Cryptococcus neoformans CNAG_00819 40S ribosomal protein S30

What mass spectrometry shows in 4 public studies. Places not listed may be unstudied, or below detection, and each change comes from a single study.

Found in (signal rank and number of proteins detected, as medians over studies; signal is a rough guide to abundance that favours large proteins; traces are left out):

• cultured cells [no. 310 of 2700 (3 studies, 140 to 330)]

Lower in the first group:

• Cryptococcus neoformans KN99 cells; DMEM at 37°C and 5% CO2 vs YPD at 30°C, wild type: 2.7-fold (n=4)

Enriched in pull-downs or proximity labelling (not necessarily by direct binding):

• anti-HA pull-downs from Cryptococcus neoformans var. grubii H99 cells grown in YPD; Dnj4-HA pull-down vs untagged wild-type control: 2.9-fold (n=2)